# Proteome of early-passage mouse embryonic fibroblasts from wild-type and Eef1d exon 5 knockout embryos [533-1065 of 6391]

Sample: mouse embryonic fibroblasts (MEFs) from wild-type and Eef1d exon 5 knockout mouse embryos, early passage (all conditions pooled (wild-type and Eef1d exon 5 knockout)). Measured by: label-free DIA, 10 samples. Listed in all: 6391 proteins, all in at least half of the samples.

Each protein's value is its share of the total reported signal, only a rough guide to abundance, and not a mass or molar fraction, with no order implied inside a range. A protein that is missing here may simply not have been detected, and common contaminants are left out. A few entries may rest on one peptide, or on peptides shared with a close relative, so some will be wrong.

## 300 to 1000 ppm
Aconitate hydratase, mitochondrial (Aco2)
Aldehyde dehydrogenase, mitochondrial (Aldh2)
ATP synthase peripheral stalk subunit F6, mitochondrial (Atp5pf)
Cullin-associated NEDD8-dissociated protein 2 (Cand2)
Cofilin-2 (Cfl2)
Coronin-1B (Coro1b)
DnaJ homolog subfamily A member 1 (Dnaja1)
Eukaryotic initiation factor 4A-III (Eif4a3)
Eukaryotic translation initiation factor 4H (Eif4h)
Electron transfer flavoprotein subunit alpha, mitochondrial (Etfa)
Glucose-6-phosphate 1-dehydrogenase X (G6pdx)
Lactoylglutathione lyase (Glo1)
Heterogeneous nuclear ribonucleoprotein D0 (Hnrnpd)
Importin-4 (Ipo4)
Kinesin light chain 1 (Klc1)
Lipoma-preferred partner homolog (Lpp)
Lactadherin (Mfge8)
Protein Niban 2 (Niban2)
Ribosome biogenesis protein NSA2 homolog (Nsa2)
Programmed cell death 6-interacting protein (Pdcd6ip)
6-phosphogluconolactonase (Pgls)
Proteasome subunit alpha type-3 (Psma3)
Proteasome subunit alpha type-4 (Psma4)
26S proteasome regulatory subunit 8 (Psmc5)
26S proteasome non-ATPase regulatory subunit 12 (Psmd12)
26S proteasome non-ATPase regulatory subunit 3 (Psmd3)
Inactive tyrosine-protein kinase 7 (Ptk7)
SAP domain-containing ribonucleoprotein (Sarnp)
Serine/arginine repetitive matrix protein 2 (Srrm2)
Serine-threonine kinase receptor-associated protein (Strap)
Transmembrane protein 43 (Tmem43)
Transportin-1 (Tnpo1)
Elongation factor Tu, mitochondrial (Tufm)
Thioredoxin domain-containing protein 12 (Txndc12)
Ubiquitin-associated protein 2-like (Ubap2l)
Non-selective voltage-gated ion channel VDAC3 (Vdac3)
14-3-3 protein gamma (Ywhag)

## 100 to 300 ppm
Acetoacetyl-CoA synthetase (Aacs)
ATP-binding cassette sub-family F member 1 (Abcf1)
ATP-binding cassette sub-family F member 2 (Abcf2)
Putative protein-lysine deacylase ABHD14B (Abhd14b)
Abl interactor 1 (Abi1)
3-ketoacyl-CoA thiolase, mitochondrial (Acaa2)
Acetyl-CoA carboxylase 1 (Acaca)
Long-chain specific acyl-CoA dehydrogenase, mitochondrial (Acadl)
Acetyl-CoA acetyltransferase, mitochondrial (Acat1)
Acetyl-CoA acetyltransferase, cytosolic (Acat2)
Apoptotic chromatin condensation inducer in the nucleus (Acin1)
Alpha-centractin (Actr1a)
Actin-related protein 2 (Actr2)
Adenylosuccinate lyase (Adsl)
AH receptor-interacting protein (Aip)
A-kinase anchor protein 12 (Akap12)
Akap2
Aldo-keto reductase family 1 member B1 (Akr1b1)
Annexin A4 (Anxa4)
Annexin A7 (Anxa7)
AP-2 complex subunit mu (Ap2m1)
AP-3 complex subunit beta-1 (Ap3b1)
DNA repair nuclease/redox regulator APEX1 (Apex1)
Apoptosis inhibitor 5 (Api5)
ADP-ribosylation factor 5 (Arf5)
Rho GTPase-activating protein 1 (Arhgap1)
Rho guanine nucleotide exchange factor 2 (Arhgef2)
ADP-ribosylation factor-like protein 3 (Arl3)
PRA1 family protein 3 (Arl6ip5)
ADP-ribosylation factor-like protein 8B (Arl8b)
Actin-related protein 2/3 complex subunit 5-like protein (Arpc5l)
Acid ceramidase (Asah1)
Asparagine synthetase [glutamine-hydrolyzing] (Asns)
Sarcoplasmic/endoplasmic reticulum calcium ATPase 2 (Atp2a2)
ATP synthase F(1) complex subunit gamma, mitochondrial (Atp5f1c)
ATP synthase F(1) complex subunit delta, mitochondrial (Atp5f1d)
ATP synthase F(0) complex subunit e, mitochondrial (Atp5me)
ATP synthase F(0) complex subunit j, mitochondrial (Atp5mj)
ATP synthase F(0) complex subunit k, mitochondrial (Atp5mk)
V-type proton ATPase catalytic subunit A (Atp6v1a)
V-type proton ATPase subunit E 1 (Atp6v1e1)
Ataxin-10 (Atxn10)
Ataxin-7-like protein 3B (Atxn7l3b)
BAG family molecular chaperone regulator 2 (Bag2)
BAG family molecular chaperone regulator 3 (Bag3)
Large proline-rich protein BAG6 (Bag6)
Bcl-2 homologous antagonist/killer (Bak1)
Apoptosis regulator BAX (Bax)
Tyrosine-protein kinase BAZ1B (Baz1b)
Biglycan (Bgn)
Myc box-dependent-interacting protein 1 (Bin1)
BolA-like protein 2 (Bola2)
Transcription factor BTF3 (Btf3)
Bzw2
Complement C4-B (C4b)
Calcyclin-binding protein (Cacybp)
F-actin-capping protein subunit alpha-1 (Capza1)
F-actin-capping protein subunit alpha-2 (Capza2)
Histone-arginine methyltransferase CARM1 (Carm1)
Caspase-6 (Casp6)
Caveolae-associated protein 3 (Cavin3)
CCN family member 1 (Ccn1)
CCN family member 2 (Ccn2)
Cyclin-dependent kinase 11B (Cdk11b)
Cyclin-dependent kinase 4 (Cdk4)
Protein CDV3 (Cdv3)
Craniofacial development protein 1 (Cfdp1)
Chromodomain-helicase-DNA-binding protein 4 (Chd4)
Clathrin interactor 1 (Clint1)
Cytosolic non-specific dipeptidase (Cndp2)
Calponin-1 (Cnn1)
CCR4-NOT transcription complex subunit 1 (Cnot1)
Protein canopy homolog 2 (Cnpy2)
Collagen alpha-2(V) chain (Col5a2)
Collagen alpha-2(VI) chain (Col6a2)
Procollagen galactosyltransferase 1 (Colgalt1)
Coatomer subunit epsilon (Cope)
COP9 signalosome complex subunit 4 (Cops4)
COP9 signalosome complex subunit 8 (Cops8)
Cytochrome c oxidase subunit 6C (Cox6c)
Copine-1 (Cpne1)
Cleavage and polyadenylation specificity factor subunit 6 (Cpsf6)
Adapter molecule crk (Crk)
Cartilage-associated protein (Crtap)
CREB-regulated transcription coactivator 2 (Crtc2)
Citrate synthase, mitochondrial (Cs)
Cold shock domain-containing protein E1 (Csde1)
Casein kinase I isoform alpha (Csnk1a1)
Chondroitin sulfate proteoglycan 4 (Cspg4)
Cysteine and glycine-rich protein 2 (Csrp2)
Catenin delta-1 (Ctnnd1)
Cathepsin B (Ctsb)
Cullin-2 (Cul2)
Cytoplasmic FMR1-interacting protein 1 (Cyfip1)
Lanosterol 14-alpha demethylase (Cyp51a1)
Dolichyl-diphosphooligosaccharide--protein glycosyltransferase subunit DAD1 (Dad1)
Aspartate--tRNA ligase, cytoplasmic (Dars1)
Drebrin (Dbn1)
Dephospho-CoA kinase domain-containing protein (Dcakd)
Probable ATP-dependent RNA helicase DDX17 (Ddx17)
ATP-dependent RNA helicase DDX39A (Ddx39a)
Probable ATP-dependent RNA helicase DDX6 (Ddx6)
Protein DEK (Dek)
DENN domain-containing protein 4C (Dennd4c)
Derlin-1 (Derl1)
Exosome complex exonuclease RRP44 (Dis3)
Dihydrolipoyllysine-residue acetyltransferase component of pyruvate dehydrogenase complex, mitochondrial (Dlat)
Dihydrolipoyllysine-residue succinyltransferase component of 2-oxoglutarate dehydrogenase complex, mitochondrial (Dlst)
DnaJ homolog subfamily A member 2 (Dnaja2)
DnaJ homolog subfamily B member 11 (Dnajb11)
DnaJ homolog subfamily B member 4 (Dnajb4)
DnaJ homolog subfamily C member 10 (Dnajc10)
DnaJ homolog subfamily C member 7 (Dnajc7)
DnaJ homolog subfamily C member 8 (Dnajc8)
Dynamin-1-like protein (Dnm1l)
DNA (cytosine-5)-methyltransferase 1 (Dnmt1)
Aspartyl aminopeptidase (Dnpep)
Dipeptidyl peptidase 3 (Dpp3)
Dihydropyrimidinase-related protein 2 (Dpysl2)
Developmentally-regulated GTP-binding protein 2 (Drg2)
Thymidylate kinase (Dtymk)
Cytoplasmic dynein 1 light intermediate chain 1 (Dync1li1)
Cytoplasmic dynein 1 light intermediate chain 2 (Dync1li2)
Dynein light chain 1, cytoplasmic (Dynll1)
Dynein light chain roadblock-type 1 (Dynlrb1)
Enhancer of mRNA-decapping protein 4 (Edc4)
116 kDa U5 small nuclear ribonucleoprotein component (Eftud2)
EH domain-containing protein 1 (Ehd1)
EH domain-containing protein 2 (Ehd2)
Eukaryotic translation initiation factor 2 subunit 2 (Eif2s2)
Eukaryotic translation initiation factor 2 subunit 3, X-linked (Eif2s3x)
Eukaryotic translation initiation factor 3 subunit A (Eif3a)
Eukaryotic translation initiation factor 3 subunit D (Eif3d)
Eukaryotic translation initiation factor 3 subunit F (Eif3f)
Eukaryotic translation initiation factor 3 subunit G (Eif3g)
Eukaryotic translation initiation factor 3 subunit I (Eif3i)
Eukaryotic translation initiation factor 4 gamma 2 (Eif4g2)
Eukaryotic translation initiation factor 5 (Eif5)
Eukaryotic translation initiation factor 5B (Eif5b)
Eukaryotic translation initiation factor 6 (Eif6)
Elongator complex protein 1 (Elp1)
ER membrane protein complex subunit 3 (Emc3)
Band 4.1-like protein 2 (Epb41l2)
Band 4.1-like protein 3 (Epb41l3)
Epoxide hydrolase 1 (Ephx1)
Endoplasmic reticulum-Golgi intermediate compartment protein 1 (Ergic1)
Extended synaptotagmin-1 (Esyt1)
Extended synaptotagmin-2 (Esyt2)
Electron transfer flavoprotein subunit beta (Etfb)
Exostosin-2 (Ext2)
Fatty acid-binding protein 5 (Fabp5)
Protein Noxp20 (Fam114a1)
FERM, ARHGEF and pleckstrin domain-containing protein 1 (Farp1)
Phenylalanine--tRNA ligase beta subunit (Farsb)
Fermitin family homolog 2 (Fermt2)
Fumarate hydratase, mitochondrial (Fh)
Four and a half LIM domains protein 2 (Fhl2)
Four and a half LIM domains protein 3 (Fhl3)
Peptidyl-prolyl cis-trans isomerase FKBP4 (Fkbp4)
Protein flightless-1 homolog (Flii)
Fragile X messenger ribonucleoprotein 1 (Fmr1)
Ras GTPase-activating protein-binding protein 1 (G3bp1)
Polypeptide N-acetylgalactosaminyltransferase 2 (Galnt2)
Trifunctional purine biosynthetic protein adenosine-3 (Gart)
Glutamate--cysteine ligase regulatory subunit (Gclm)
Stalled ribosome sensor GCN1 (Gcn1)
Gem-associated protein 5 (Gemin5)
ATPase GET3 (Get3)
Glyoxalase domain-containing protein 4 (Glod4)
Glutaminase kidney isoform, mitochondrial (Gls)
Glia maturation factor beta (Gmfb)
Mannose-1-phosphate guanylyltransferase catalytic subunit beta (Gmppb)
Guanine nucleotide-binding protein subunit alpha-11 (Gna11)
Guanine nucleotide-binding protein G(i) subunit alpha-2 (Gnai2)
Gnas
Aspartate aminotransferase, cytoplasmic (Got1)
Glypican-4 (Gpc4)
COP9 signalosome complex subunit 1 (Gps1)
Glutathione peroxidase 7 (Gpx7)
Probable glutathione peroxidase 8 (Gpx8)
Eukaryotic peptide chain release factor GTP-binding subunit ERF3A (Gspt1)
Glutathione reductase, mitochondrial (Gsr)
Glutathione S-transferase Mu 1 (Gstm1)
Glutathione S-transferase P 1 (Gstp1)
General transcription factor 3C polypeptide 1 (Gtf3c1)
GTP-binding protein 4 (Gtpbp4)
Beta-glucuronidase (Gusb)
Histone H1.3 (H1-3)
Trifunctional enzyme subunit alpha, mitochondrial (Hadha)
Trifunctional enzyme subunit beta, mitochondrial (Hadhb)
Host cell factor 1 (Hcfc1)
Histone deacetylase 3 (Hdac3)
Hexokinase-1 (Hk1)
High mobility group protein HMG-I/HMG-Y (Hmga1)
High mobility group protein B1 (Hmgb1)
Heme oxygenase 1 (Hmox1)
Heterogeneous nuclear ribonucleoprotein H (Hnrnph1)
Heterogeneous nuclear ribonucleoprotein U-like protein 2 (Hnrnpul2)
Heat shock factor-binding protein 1 (Hsbp1)
3-hydroxyacyl-CoA dehydrogenase type-2 (Hsd17b10)
Peroxisomal multifunctional enzyme type 2 (Hsd17b4)
Heat shock protein beta-8 (Hspb8)
Basement membrane-specific heparan sulfate proteoglycan core protein (Hspg2)
Heat shock protein 105 kDa (Hsph1)
Insulin-degrading enzyme (Ide)
Isocitrate dehydrogenase [NADP] cytoplasmic (Idh1)
Isopentenyl-diphosphate Delta-isomerase 1 (Idi1)
Interleukin enhancer-binding factor 2 (Ilf2)
Interleukin enhancer-binding factor 3 (Ilf3)
Scaffold protein ILK (Ilk)
MICOS complex subunit Mic60 (Immt)
Importin-9 (Ipo9)
Immunity-related GTPase family Q protein (Irgq)
Jupiter microtubule associated homolog 1 (Jpt1)
Jupiter microtubule associated homolog 2 (Jpt2)
KH domain-containing, RNA-binding, signal transduction-associated protein 1 (Khdrbs1)
Importin subunit alpha-7 (Kpna6)
Keratin, type II cytoskeletal 7 (Krt7)
Laminin subunit beta-1 (Lamb1)
Cytosol aminopeptidase (Lap3)
Leucine--tRNA ligase, cytoplasmic (Lars1)
Delta(14)-sterol reductase LBR (Lbr)
LIM and senescent cell antigen-like-containing domain protein 1 (Lims1)
Lamin-B1 (Lmnb1)
Protein-lysine 6-oxidase (Lox)
Leucine-rich PPR motif-containing protein, mitochondrial (Lrpprc)
Leucine-rich repeat flightless-interacting protein 1 (Lrrfip1)
U6 snRNA-associated Sm-like protein LSm3 (Lsm3)
Leukotriene A-4 hydrolase (Lta4h)
Putative RNA-binding protein Luc7-like 2 (Luc7l2)
Leucine zipper protein 1 (Luzp1)
Latexin (Lxn)
Core histone macro-H2A.1 (Macroh2a1)
Mitotic spindle assembly checkpoint protein MAD2A (Mad2l1)
Microtubule-associated protein 6 (Map6)
Mitogen-activated protein kinase 1 (Mapk1)
Methionine--tRNA ligase, cytoplasmic (Mars1)
Matrin-3 (Matr3)
DNA replication licensing factor MCM2 (Mcm2)
DNA replication licensing factor MCM3 (Mcm3)
DNA replication licensing factor MCM4 (Mcm4)
DNA replication licensing factor MCM5 (Mcm5)
DNA replication licensing factor MCM6 (Mcm6)
DNA replication licensing factor MCM7 (Mcm7)
NADP-dependent malic enzyme (Me1)
LRP chaperone MESD (Mesd)
Large ribosomal subunit protein bL12m (Mrpl12)
Small ribosomal subunit protein uS5m (Mrps5)
mRNA turnover protein 4 homolog (Mrto4)
Methionine-R-sulfoxide reductase B3, mitochondrial (Msrb3)
Mitochondrial carrier homolog 2 (Mtch2)
C-1-tetrahydrofolate synthase, cytoplasmic (Mthfd1)
Monofunctional C1-tetrahydrofolate synthase, mitochondrial (Mthfd1l)
Murinoglobulin-1 (Mug1)
Myeloid-derived growth factor (Mydgf)
MYG1 exonuclease (Myg1)
Myosin regulatory light polypeptide 9 (Myl9)
Myoferlin (Myof)
N-alpha-acetyltransferase 15, NatA auxiliary subunit (Naa15)
N-alpha-acetyltransferase 50 (Naa50)
Nucleosome assembly protein 1-like 4 (Nap1l4)
Alpha-soluble NSF attachment protein (Napa)
Nuclear autoantigenic sperm protein (Nasp)
Nuclear cap-binding protein subunit 2 (Ncbp2)
BOS complex subunit NCLN (Ncln)
NADH dehydrogenase [ubiquinone] 1 alpha subcomplex subunit 10, mitochondrial (Ndufa10)
NADH dehydrogenase [ubiquinone] 1 alpha subcomplex subunit 13 (Ndufa13)
NADH dehydrogenase [ubiquinone] 1 beta subcomplex subunit 3 (Ndufb3)
NADH-ubiquinone oxidoreductase 75 kDa subunit, mitochondrial (Ndufs1)
NADH dehydrogenase [ubiquinone] iron-sulfur protein 2, mitochondrial (Ndufs2)
NADH dehydrogenase [ubiquinone] iron-sulfur protein 3, mitochondrial (Ndufs3)
NADH dehydrogenase [ubiquinone] iron-sulfur protein 7, mitochondrial (Ndufs7)
NADH dehydrogenase [ubiquinone] flavoprotein 1, mitochondrial (Ndufv1)
NFU1 iron-sulfur cluster scaffold homolog, mitochondrial (Nfu1)
NAD(P) transhydrogenase, mitochondrial (Nnt)
Nucleolar protein 56 (Nop56)
Puromycin-sensitive aminopeptidase (Npepps)
Nucleoplasmin-3 (Npm3)
NAD(P)H dehydrogenase [quinone] 1 (Nqo1)
Neuropilin-1 (Nrp1)
Vesicle-fusing ATPase (Nsf)
NSFL1 cofactor p47 (Nsfl1c)
5'(3')-deoxyribonucleotidase, cytosolic type (Nt5c)
Nucleobindin-1 (Nucb1)
Nucleobindin-2 (Nucb2)
Nuclear pore complex protein Nup93 (Nup93)
UDP-N-acetylglucosamine--peptide N-acetylglucosaminyltransferase 110 kDa subunit (Ogt)
Osteoclast-stimulating factor 1 (Ostf1)
Prolyl 4-hydroxylase subunit alpha-2 (P4ha2)
Polyadenylate-binding protein 2 (Pabpn1)
Platelet-activating factor acetylhydrolase IB subunit beta (Pafah1b1)
Platelet-activating factor acetylhydrolase IB subunit alpha2 (Pafah1b2)
Serine/threonine-protein kinase PAK 2 (Pak2)
Alpha-parvin (Parva)
Protein PBDC1 (Pbdc1)
Pericentriolar material 1 protein (Pcm1)
Protein-L-isoaspartate(D-aspartate) O-methyltransferase (Pcmt1)
Procollagen C-endopeptidase enhancer 1 (Pcolce)
Programmed cell death protein 10 (Pdcd10)
Programmed cell death protein 5 (Pdcd5)
Programmed cell death protein 6 (Pdcd6)
Phosducin-like protein 3 (Pdcl3)
Pyruvate dehydrogenase E1 component subunit alpha, somatic form, mitochondrial (Pdha1)
Pyruvate dehydrogenase E1 component subunit beta, mitochondrial (Pdhb)
Protein disulfide-isomerase A5 (Pdia5)
PDZ and LIM domain protein 5 (Pdlim5)
Pyridoxal-dependent decarboxylase domain-containing protein 1 (Pdxdc1)
Phosphoribosylformylglycinamidine synthase (Pfas)
Prefoldin subunit 2 (Pfdn2)
ATP-dependent 6-phosphofructokinase, liver type (Pfkl)
Profilin-2 (Pfn2)
Membrane-associated progesterone receptor component 2 (Pgrmc2)
Presequence protease, mitochondrial (Pitrm1)
Cytosolic phospholipase A2 (Pla2g4a)
Pleckstrin homology domain-containing family O member 2 (Plekho2)
Proteolipid protein 2 (Plp2)
Phospholipid phosphatase 3 (Plpp3)
Mitochondrial-processing peptidase subunit beta (Pmpcb)
Protein O-glucosyltransferase 2 (Poglut2)
DNA-directed RNA polymerase I subunit RPA1 (Polr1a)
NADPH--cytochrome P450 reductase (Por)
Peptidyl-prolyl cis-trans isomerase-like 1 (Ppil1)
Protein phosphatase 1 regulatory subunit 14B (Ppp1r14b)
Serine/threonine-protein phosphatase 2A 55 kDa regulatory subunit B alpha isoform (Ppp2r2a)
PRA1 family protein 2 (Praf2)
Thioredoxin-dependent peroxide reductase, mitochondrial (Prdx3)
Peroxiredoxin-4 (Prdx4)
Glucosidase 2 subunit beta (Prkcsh)
Protein arginine N-methyltransferase 5 (Prmt5)
Pre-mRNA-processing factor 19 (Prpf19)
U4/U6 small nuclear ribonucleoprotein Prp31 (Prpf31)
Pre-mRNA-processing factor 6 (Prpf6)
Pre-mRNA-processing-splicing factor 8 (Prpf8)
PC4 and SFRS1-interacting protein (Psip1)
Proteasome subunit alpha type-1 (Psma1)
Proteasome subunit alpha type-2 (Psma2)
Proteasome subunit beta type-2 (Psmb2)
Proteasome subunit beta type-4 (Psmb4)
Proteasome subunit beta type-7 (Psmb7)
26S proteasome regulatory subunit 6A (Psmc3)
26S proteasome regulatory subunit 10B (Psmc6)
26S proteasome non-ATPase regulatory subunit 1 (Psmd1)
26S proteasome non-ATPase regulatory subunit 11 (Psmd11)
26S proteasome non-ATPase regulatory subunit 13 (Psmd13)
26S proteasome non-ATPase regulatory subunit 2 (Psmd2)
26S proteasome non-ATPase regulatory subunit 5 (Psmd5)
26S proteasome non-ATPase regulatory subunit 6 (Psmd6)
26S proteasome non-ATPase regulatory subunit 9 (Psmd9)
Proteasome activator complex subunit 3 (Psme3)
Polypyrimidine tract-binding protein 2 (Ptbp2)
Parathymosin (Ptms)
Serine/threonine-protein phosphatase 2A activator (Ptpa)
Poly(U)-binding-splicing factor PUF60 (Puf60)
tRNA pseudouridine synthase Pus10 (Pus10)
Glycogen phosphorylase, brain form (Pygb)
Ras-related protein Rab-23 (Rab23)
Ras-related protein Rab-5C (Rab5c)
Ras-related protein Rab-6A (Rab6a)
Double-strand-break repair protein rad21 homolog (Rad21)
RNA-binding protein Raly (Raly)
E3 SUMO-protein ligase RanBP2 (Ranbp2)
Ras-related protein Rap-1A (Rap1a)
Ras-related protein Rap-1b (Rap1b)
Histone-binding protein RBBP4 (Rbbp4)
Histone-binding protein RBBP7 (Rbbp7)
RNA-binding protein 14 (Rbm14)
Protein RCC2 (Rcc2)
Reticulocalbin-1 (Rcn1)
Reticulocalbin-3 (Rcn3)
Radixin (Rdx)
RalBP1-associated Eps domain-containing protein 1 (Reps1)
Receptor-interacting serine/threonine-protein kinase 1 (Ripk1)
Receptor-interacting serine/threonine-protein kinase 3 (Ripk3)
Ribonuclease inhibitor (Rnh1)
Aminopeptidase B (Rnpep)
RNA-binding protein with serine-rich domain 1 (Rnps1)
Large ribosomal subunit protein eL42 (Rpl36a)
Small ribosomal subunit protein uS19 (Rps15)
Small ribosomal subunit protein eS27-like (Rps27l)
Ribonucleoside-diphosphate reductase large subunit (Rrm1)
RRP12-like protein (Rrp12)
Ribosome biogenesis regulatory protein homolog (Rrs1)
Ras suppressor protein 1 (Rsu1)
RuvB-like 1 (Ruvbl1)
RWD domain-containing protein 1 (Rwdd1)
Protein S100-A11 (S100a11)
Protein S100-A4 (S100a4)
Phosphatidylinositol-3-phosphatase SAC1 (Sacm1l)
SUMO-activating enzyme subunit 1 (Sae1)
Scaffold attachment factor B1 (Safb)
Deoxynucleoside triphosphate triphosphohydrolase SAMHD1 (Samhd1)
Sorting and assembly machinery component 50 homolog (Samm50)
Ribosome maturation protein SBDS (Sbds)
Sterol carrier protein 2 (Scp2)
Succinate dehydrogenase [ubiquinone] flavoprotein subunit, mitochondrial (Sdha)
Succinate dehydrogenase [ubiquinone] iron-sulfur subunit, mitochondrial (Sdhb)
Protein SEC13 homolog (Sec13)
Vesicle-trafficking protein SEC22b (Sec22b)
Septin-9 (Septin9)
Splicing factor 3B subunit 3 (Sf3b3)
Sideroflexin-3 (Sfxn3)
Small glutamine-rich tetratricopeptide repeat-containing protein alpha (Sgta)
Adapter Sh3bgrl (Sh3bgrl)
SH3 domain-binding glutamic acid-rich-like protein 3 (Sh3bgrl3)
S-phase kinase-associated protein 1 (Skp1)
Mitochondrial 2-oxoglutarate/malate carrier protein (Slc25a11)
Amino acid transporter heavy chain SLC3A2 (Slc3a2)
SWI/SNF-related matrix-associated actin-dependent regulator of chromatin subfamily A member 5 (Smarca5)
Structural maintenance of chromosomes protein 1A (Smc1a)
Structural maintenance of chromosomes protein 2 (Smc2)
U5 small nuclear ribonucleoprotein 200 kDa helicase (Snrnp200)
U5 small nuclear ribonucleoprotein 40 kDa protein (Snrnp40)
U1 small nuclear ribonucleoprotein 70 kDa (Snrnp70)
U2 small nuclear ribonucleoprotein A' (Snrpa1)
Small nuclear ribonucleoprotein Sm D1 (Snrpd1)
Small nuclear ribonucleoprotein E (Snrpe)
Small nuclear ribonucleoprotein F (Snrpf)
Sorting nexin-3 (Snx3)
Sorting nexin-9 (Snx9)
SPARC (Sparc)
Signal peptidase complex subunit 3 (Spcs3)
Sepiapterin reductase (Spr)
Sequestosome-1 (Sqstm1)
Signal recognition particle 9 kDa protein (Srp9)
Serrate RNA effector molecule homolog (Srrt)
Serine/arginine-rich splicing factor 5 (Srsf5)
Serine/arginine-rich splicing factor 9 (Srsf9)
Lupus La protein homolog (Ssb)
FACT complex subunit SSRP1 (Ssrp1)
Stathmin-2 (Stmn2)
E3 ubiquitin-protein ligase CHIP (Stub1)
FACT complex subunit SPT16 (Supt16h)
DNA repair protein SWI5 homolog (Swi5)
Nesprin-3 (Syne3)
Threonine--tRNA ligase 1, cytoplasmic (Tars1)
Tubulin-specific chaperone A (Tbca)
Tubulin-folding cofactor B (Tbcb)
Transcription elongation factor A protein 1 (Tcea1)
Very-long-chain enoyl-CoA reductase (Tecr)
Testin (Tes)
Transferrin receptor protein 1 (Tfrc)
Thimet oligopeptidase (Thop1)
Mitochondrial import inner membrane translocase subunit Tim13 (Timm13)
Thymidine kinase, cytosolic (Tk1)
Transmembrane 9 superfamily member 1 (Tm9sf1)
Transmembrane 9 superfamily member 2 (Tm9sf2)
Transmembrane 9 superfamily member 3 (Tm9sf3)
Transmembrane emp24 domain-containing protein 5 (Tmed5)
Transmembrane emp24 domain-containing protein 9 (Tmed9)
Voltage-gated monoatomic cation channel TMEM109 (Tmem109)
Transmembrane protein 33 (Tmem33)
Tropomodulin-3 (Tmod3)
Protein O-mannosyl-transferase TMTC3 (Tmtc3)
Tenascin (Tnc)
182 kDa tankyrase-1-binding protein (Tnks1bp1)
Mitochondrial import receptor subunit TOM22 homolog (Tomm22)
Mitochondrial import receptor subunit TOM40 homolog (Tomm40)
DNA topoisomerase 1 (Top1)
DNA topoisomerase 2-alpha (Top2a)
Torsin-1A-interacting protein 1 (Tor1aip1)
Tripeptidyl-peptidase 2 (Tpp2)
Tumor susceptibility gene 101 protein (Tsg101)
Tubulin--tyrosine ligase-like protein 12 (Ttll12)
Twinfilin-1 (Twf1)
Thioredoxin domain-containing protein 17 (Txndc17)
Thioredoxin reductase 1, cytoplasmic (Txnrd1)
Splicing factor U2AF 65 kDa subunit (U2af2)
UDP-N-acetylhexosamine pyrophosphorylase-like protein 1 (Uap1l1)
SUMO-activating enzyme subunit 2 (Uba2)
Ubiquitin-like modifier-activating enzyme 6 (Uba6)
SUMO-conjugating enzyme UBC9 (Ube2i)
Ubiquitin-conjugating enzyme E2 K (Ube2k)
Ubiquitin-conjugating enzyme E2 L3 (Ube2l3)
NEDD8-conjugating enzyme Ubc12 (Ube2m)
Ubiquitin domain-containing protein UBFD1 (Ubfd1)
Ubiquitin-like protein 5 (Ubl5)
UBX domain-containing protein 1 (Ubxn1)
Ubiquitin carboxyl-terminal hydrolase isozyme L5 (Uchl5)
UDP-glucose:glycoprotein glucosyltransferase 1 (Uggt1)
Uridine 5'-monophosphate synthase (Umps)
Regulator of nonsense transcripts 1 (Upf1)
Cytochrome b-c1 complex subunit 1, mitochondrial (Uqcrc1)
Cytochrome b-c1 complex subunit Rieske, mitochondrial (Uqcrfs1)
General vesicular transport factor p115 (Uso1)
Ubiquitin carboxyl-terminal hydrolase 5 (Usp5)
Vesicle-associated membrane protein-associated protein B (Vapb)
Valine--tRNA ligase (Vars1)
Vacuolar protein sorting-associated protein 18 homolog (Vps18)
Vacuolar protein-sorting-associated protein 25 (Vps25)
von Willebrand factor A domain-containing protein 5A (Vwa5a)
Tryptophan--tRNA ligase, cytoplasmic (Wars1)
WD repeat-containing protein 70 (Wdr70)
Transcriptional coactivator YAP1 (Yap1)
Tyrosine--tRNA ligase, cytoplasmic (Yars1)
BUB3-interacting and GLEBS motif-containing protein ZNF207 (Znf207)
Protein ZNRD2 (Znrd2)